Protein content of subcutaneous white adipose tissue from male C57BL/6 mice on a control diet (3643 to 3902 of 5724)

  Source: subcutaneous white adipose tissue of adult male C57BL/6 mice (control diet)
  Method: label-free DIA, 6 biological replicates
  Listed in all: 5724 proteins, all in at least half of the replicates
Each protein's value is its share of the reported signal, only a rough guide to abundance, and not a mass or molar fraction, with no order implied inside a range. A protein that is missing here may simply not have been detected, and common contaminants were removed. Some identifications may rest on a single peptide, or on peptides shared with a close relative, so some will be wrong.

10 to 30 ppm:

| Gene | Protein name |
| --- | --- |
| Abcf3 | ATP-binding cassette sub-family F member 3 |
| Acbd5 | Acyl-CoA-binding domain-containing protein 5 |
| Acin1 | Apoptotic chromatin condensation inducer in the nucleus |
| Acot5/Acot3 | Acyl-coenzyme A thioesterase 5 |
| Adam15 | Disintegrin and metalloproteinase domain-containing protein 15 |
| Agfg2 | Arf-GAP domain and FG repeat-containing protein 2 |
| Alkbh6 | Probable RNA/DNA demethylase ALKBH6 |
| Ank3 | Ankyrin-3 |
| Ankrd13a | Ankyrin repeat domain-containing protein 13A |
| Ap1s1 | AP-1 complex subunit sigma-1A |
| Apob | Apolipoprotein B-100 |
| Arfgap2 | ADP-ribosylation factor GTPase-activating protein 2 |
| Arfgef2 | Brefeldin A-inhibited guanine nucleotide-exchange protein 2 |
| Arhgap29 | Rho GTPase-activating protein 29 |
| Arid4b | AT-rich interactive domain-containing protein 4B |
| Armc1 | Armadillo repeat-containing protein 1 |
| Arrb2 | Beta-arrestin-2 |
| Arrdc1 | Arrestin domain-containing protein 1 |
| Aspscr1 | Tether containing UBX domain for GLUT4 |
| Axl | Tyrosine-protein kinase receptor UFO |
| B3gat3 | Galactosylgalactosylxylosylprotein 3-beta-glucuronosyltransferase 3 |
| Bag5 | BAG family molecular chaperone regulator 5 |
| Bcar3 | Breast cancer anti-estrogen resistance protein 3 homolog |
| Bccip | BRCA2 and CDKN1A-interacting protein |
| Bet1 | BET1 homolog |
| Bicd2 | Protein bicaudal D homolog 2 |
| Brat1 | Integrator complex assembly factor BRAT1 |
| Bst1 | ADP-ribosyl cyclase/cyclic ADP-ribose hydrolase 2 |
| Btf3 | Transcription factor BTF3 |
| C9orf72 | Guanine nucleotide exchange factor C9orf72 homolog |
| Cab39 | Calcium-binding protein 39 |
| Cadm4 | Cell adhesion molecule 4 |
| Capn7 | Calpain-7 |
| Card19 | Caspase recruitment domain-containing protein 19 |
| Carm1 | Histone-arginine methyltransferase CARM1 |
| Casp6 | Caspase-6 |
| Casp8 | Caspase-8 |
| Casq1 | Calsequestrin-1 |
| Cbx3 | Chromobox protein homolog 3 |
| Ccdc124 | Coiled-coil domain-containing protein 124 |
| Ccdc6 | Coiled-coil domain-containing protein 6 |
| Cd151 | CD151 antigen |
| Cd82 | CD82 antigen |
| Cdc23 | Cell division cycle protein 23 homolog |
| Cdc42bpb | Serine/threonine-protein kinase MRCK beta |
| Cdk14 | Cyclin-dependent kinase 14 |
| Cers2 | Ceramide synthase 2 |
| Ces2c | Acylcarnitine hydrolase |
| Chchd4 | Mitochondrial intermembrane space import and assembly protein 40 |
| Chil3 | Chitinase-like protein 3 |
| Chmp6 | Charged multivesicular body protein 6 |
| Cnot7 | CCR4-NOT transcription complex subunit 7 |
| Cnrip1 | CB1 cannabinoid receptor-interacting protein 1 |
| Cog7 | Conserved oligomeric Golgi complex subunit 7 |
| Copz2 | Coatomer subunit zeta-2 |
| Crtc2 | CREB-regulated transcription coactivator 2 |
| Cstf2t | Cleavage stimulation factor subunit 2 tau variant |
| Ctdsp1 | Carboxy-terminal domain RNA polymerase II polypeptide A small phosphatase 1 |
| Cth | Cystathionine gamma-lyase |
| Ctu2 | Cytoplasmic tRNA 2-thiolation protein 2 |
| Cul4a | Cullin-4A |
| Cyth4 | Cytohesin-4 |
| Ddx39a | ATP-dependent RNA helicase DDX39A |
| Decr2 | Peroxisomal 2,4-dienoyl-CoA reductase [(3E)-enoyl-CoA-producing] |
| Dennd4c | DENN domain-containing protein 4C |
| Derpc | Decreased expression in renal and prostate cancer protein |
| Dgke | Diacylglycerol kinase epsilon |
| Diaph1 | Protein diaphanous homolog 1 |
| Dmtn | Dematin |
| Dnajb4 | DnaJ homolog subfamily B member 4 |
| Dnajc11 | DnaJ homolog subfamily C member 11 |
| Dock9 | Dedicator of cytokinesis protein 9 |
| Dpy19l1 | Protein C-mannosyl-transferase DPY19L1 |
| Ebf1 | Transcription factor COE1 |
| Eef1akmt2 | EEF1A lysine methyltransferase 2 |
| Efhd1 | EF-hand domain-containing protein D1 |
| Eif2b5 | Translation initiation factor eIF2B subunit epsilon |
| Eml4 | Echinoderm microtubule-associated protein-like 4 |
| Eng | Endoglin |
| Enpp3 | Ectonucleotide pyrophosphatase/phosphodiesterase family member 3 |
| Ensa | Alpha-endosulfine |
| Epdr1 | Mammalian ependymin-related protein 1 |
| Epn2 | Epsin-2 |
| Ergic3 | Endoplasmic reticulum-Golgi intermediate compartment protein 3 |
| Faim | Fas apoptotic inhibitory molecule 1 |
| Fam241a | Uncharacterized protein FAM241A |
| Fam98a | Protein FAM98A |
| Farp1 | FERM, ARHGEF and pleckstrin domain-containing protein 1 |
| Fbxo4 | F-box only protein 4 |
| Fcer1g | High affinity immunoglobulin epsilon receptor subunit gamma |
| Fgf2 | Fibroblast growth factor 2 |
| Fhip2a | FHF complex subunit HOOK interacting protein 2A |
| Fstl1 | Follistatin-related protein 1 |
| Galc | Galactocerebrosidase |
| Gcc2 | GRIP and coiled-coil domain-containing protein 2 |
| Ggact | Gamma-glutamylaminecyclotransferase |
| Ghdc | GH3 domain-containing protein |
| Golga2 | Golgin subfamily A member 2 |
| Gpnmb | Transmembrane glycoprotein NMB |
| Grwd1 | Glutamate-rich WD repeat-containing protein 1 |
| Gtf2i | General transcription factor II-I |
| H2-Q8 | H-2 class I histocompatibility antigen, Q8 alpha chain |
| Hddc2 | 5'-deoxynucleotidase HDDC2 |
| Hps6 | BLOC-2 complex member HPS6 |
| Hs2st1 | Heparan sulfate 2-O-sulfotransferase 1 |
| Hsd17b7 | 3-keto-steroid reductase/17-beta-hydroxysteroid dehydrogenase 7 |
| Ifit2 | Interferon-induced protein with tetratricopeptide repeats 2 |
| Igf2bp2 | Insulin-like growth factor 2 mRNA-binding protein 2 |
| Iglc2 | Ig lambda-2 chain C region |
| Ikbip | Inhibitor of nuclear factor kappa-B kinase-interacting protein |
| Impact | Protein IMPACT |
| Inf2 | Inverted formin-2 |
| Jcad | Junctional cadherin 5-associated protein |
| Kras | GTPase KRas |
| Krtcap2 | Dolichyl-diphosphooligosaccharide--protein glycosyltransferase subunit KCP2 |
| Kyat1 | Kynurenine--oxoglutarate transaminase 1 |
| L2hgdh | L-2-hydroxyglutarate dehydrogenase, mitochondrial |
| Ldb3 | LIM domain-binding protein 3 |
| Limch1 | LIM and calponin homology domains-containing protein 1 |
| Llgl1 | Lethal(2) giant larvae protein homolog 1 |
| Lmbrd1 | Lysosomal cobalamin transport escort protein LMBD1 |
| Lmf2 | Lipase maturation factor 2 |
| Lrmda | Leucine-rich melanocyte differentiation-associated protein |
| Lrrc40 | Leucine-rich repeat-containing protein 40 |
| Lsm12 | Protein LSM12 |
| Luc7l | Putative RNA-binding protein Luc7-like 1 |
| Luc7l3 | Luc7-like protein 3 |
| Lyrm4 | LYR motif-containing protein 4 |
| Maip1 | m-AAA protease-interacting protein 1, mitochondrial |
| Man2a2 | Alpha-mannosidase 2x |
| Map2k2 | Dual specificity mitogen-activated protein kinase kinase 2 |
| Mapk8 | Mitogen-activated protein kinase 8 |
| Mboat7 | Membrane-bound acylglycerophosphatidylinositol O-acyltransferase MBOAT7 |
| Mcat | Malonyl-CoA-acyl carrier protein transacylase, mitochondrial |
| Mcmbp | Mini-chromosome maintenance complex-binding protein |
| Mcur1 | Mitochondrial calcium uniporter regulator 1 |
| Metap1 | Methionine aminopeptidase 1 |
| Mib1 | E3 ubiquitin-protein ligase MIB1 |
| Mms19 | MMS19 nucleotide excision repair protein homolog |
| Mpeg1 | Macrophage-expressed gene 1 protein |
| Mpv17 | Mitochondrial inner membrane protein Mpv17 |
| Mrap | Melanocortin-2 receptor accessory protein |
| Mrpl38 | Large ribosomal subunit protein mL38 |
| Mrpl45 | Large ribosomal subunit protein mL45 |
| Mrpl49 | Large ribosomal subunit protein mL49 |
| Mrps21 | Small ribosomal subunit protein bS21m |
| Mtmr9 | Myotubularin-related protein 9 |
| Mtrex | Exosome RNA helicase MTR4 |
| Mttp | Microsomal triglyceride transfer protein large subunit |
| Myo1d | Unconventional myosin-Id |
| Myo5a | Unconventional myosin-Va |
| Naip2 | Baculoviral IAP repeat-containing protein 1b |
| Ndufaf1 | Complex I intermediate-associated protein 30, mitochondrial |
| Nefh | Neurofilament heavy polypeptide |
| Nfkb2 | Nuclear factor NF-kappa-B p100 subunit |
| Nop56 | Nucleolar protein 56 |
| Nt5c3b | 7-methylguanosine phosphate-specific 5'-nucleotidase |
| Nudt13 | NAD(P)H pyrophosphatase NUDT13, mitochondrial |
| Nup214 | Nuclear pore complex protein Nup214 |
| Nup54 | Nuclear pore complex protein Nup54 |
| Ogfr | Opioid growth factor receptor |
| Osbpl2 | Oxysterol-binding protein-related protein 2 |
| Oxtr | Oxytocin receptor |
| Pdia5 | Protein disulfide-isomerase A5 |
| Pdk3 | [Pyruvate dehydrogenase (acetyl-transferring)] kinase isozyme 3, mitochondrial |
| Pdpr | Pyruvate dehydrogenase phosphatase regulatory subunit, mitochondrial |
| Pih1d1 | PIH1 domain-containing protein 1 |
| Pik3cb | Phosphatidylinositol 4,5-bisphosphate 3-kinase catalytic subunit beta isoform |
| Pin4 | Peptidyl-prolyl cis-trans isomerase NIMA-interacting 4 |
| Pip4k2b | Phosphatidylinositol 5-phosphate 4-kinase type-2 beta |
| Pla2g4a | Cytosolic phospholipase A2 |
| Plcb1 | 1-phosphatidylinositol 4,5-bisphosphate phosphodiesterase beta-1 |
| Pld1 | Phospholipase D1 |
| Plxnb2 | Plexin-B2 |
| Pnkp | Bifunctional polynucleotide phosphatase/kinase |
| Pnn | Pinin |
| Polr1c | DNA-directed RNA polymerases I and III subunit RPAC1 |
| Polr2b | DNA-directed RNA polymerase II subunit RPB2 |
| Polr2e | DNA-directed RNA polymerases I, II, and III subunit RPABC1 |
| Polr2g | DNA-directed RNA polymerase II subunit RPB7 |
| Polr2h | DNA-directed RNA polymerases I, II, and III subunit RPABC3 |
| Ppcdc | Phosphopantothenoylcysteine decarboxylase |
| Ppm1k | Protein phosphatase Mn(2+)-dependent 1K |
| Ppp4c | Serine/threonine-protein phosphatase 4 catalytic subunit |
| Prpf4 | U4/U6 small nuclear ribonucleoprotein Prp4 |
| Prrc2c | Protein PRRC2C |
| Ptdss2 | Phosphatidylserine synthase 2 |
| Ptk2b | Protein-tyrosine kinase 2-beta |
| Rab30 | Ras-related protein Rab-30 |
| Rabac1 | Prenylated Rab acceptor protein 1 |
| Rabgap1l | Rab GTPase-activating protein 1-like |
| Raf1 | RAF proto-oncogene serine/threonine-protein kinase |
| Ralb | Ras-related protein Ral-B |
| Rbfox3/Rbfox2/Rbfox1 | RNA binding protein fox-1 homolog 3 |
| Rcbtb2 | RCC1 and BTB domain-containing protein 2 |
| Relch | RAB11-binding protein RELCH |
| Reps1 | RalBP1-associated Eps domain-containing protein 1 |
| Rgs10 | Regulator of G-protein signaling 10 |
| Rhot2 | Mitochondrial Rho GTPase 2 |
| Rint1 | RAD50-interacting protein 1 |
| Rit1 | GTP-binding protein Rit1 |
| Rnasel | 2-5A-dependent ribonuclease |
| Rnf213 | E3 ubiquitin-protein ligase RNF213 |
| Rogdi | Protein rogdi homolog |
| Rps6ka4 | Ribosomal protein S6 kinase alpha-4 |
| Rps6kb1 | Ribosomal protein S6 kinase beta-1 |
| Rptor | Regulatory-associated protein of mTOR |
| Sash3 | SAM and SH3 domain-containing protein 3 |
| Scrn1 | Secernin-1 |
| Sdf2l1 | Stromal cell-derived factor 2-like protein 1 |
| Sel1l | Protein sel-1 homolog 1 |
| Slc12a4 | Solute carrier family 12 member 4 |
| Slc36a2 | Proton-coupled amino acid transporter 2 |
| Slmap | Sarcolemmal membrane-associated protein |
| Snrnp200 | U5 small nuclear ribonucleoprotein 200 kDa helicase |
| Snrpb2 | U2 small nuclear ribonucleoprotein B'' |
| Srsf10 | Serine/arginine-rich splicing factor 10 |
| Stard5 | StAR-related lipid transfer protein 5 |
| Stk10 | Serine/threonine-protein kinase 10 |
| Stk3 | Serine/threonine-protein kinase 3 |
| Strn4 | Striatin-4 |
| Stx5 | Syntaxin-5 |
| Supt5h | Transcription elongation factor SPT5 |
| Synj1 | Synaptojanin-1 |
| Taok3 | Serine/threonine-protein kinase TAO3 |
| Tbck | TBC domain-containing protein kinase-like protein |
| Tecpr1 | Tectonin beta-propeller repeat-containing protein 1 |
| Tjp1 | Tight junction protein 1 |
| Tmed8 | Protein TMED8 |
| Tmem106b | Transmembrane protein 106B |
| Tmem143 | Transmembrane protein 143 |
| Tmem38b | Trimeric intracellular cation channel type B |
| Tom1l2 | TOM1-like protein 2 |
| Tppp | Tubulin polymerization-promoting protein |
| Tradd | Tumor necrosis factor receptor type 1-associated DEATH domain protein |
| Trafd1 | TRAF-type zinc finger domain-containing protein 1 |
| Trim14 | Tripartite motif-containing protein 14 |
| Trim21 | E3 ubiquitin-protein ligase TRIM21 |
| Trnt1 | CCA tRNA nucleotidyltransferase 1, mitochondrial |
| Tspan14 | Tetraspanin-14 |
| Tspan9 | Tetraspanin-9 |
| Ubap1 | Ubiquitin-associated protein 1 |
| Ube2g2 | Ubiquitin-conjugating enzyme E2 G2 |
| Ube3a | Ubiquitin-protein ligase E3A |
| Ube3c | Ubiquitin-protein ligase E3C |
| Ubl3 | Ubiquitin-like protein 3 |
| Ugt2b17 | UDP-glucuronosyltransferase 2B17 |
| Use1 | Vesicle transport protein USE1 |
| Usp46/Usp12 | Ubiquitin carboxyl-terminal hydrolase 46 |
| Vps37c | Vacuolar protein sorting-associated protein 37C |
| Vps39 | Vam6/Vps39-like protein |
| Was | Actin nucleation-promoting factor WAS |
| Wdr26 | WD repeat-containing protein 26 |
| Wdr91 | WD repeat-containing protein 91 |
| Xpnpep2 | Xaa-Pro aminopeptidase 2 |
| Xpo7 | Exportin-7 |
| Ythdf2 | YTH domain-containing family protein 2 |
| Znf185 | Zinc finger protein 185 |
| Znrf2 | E3 ubiquitin-protein ligase ZNRF2 |
| Zpr1 | Zinc finger protein ZPR1 |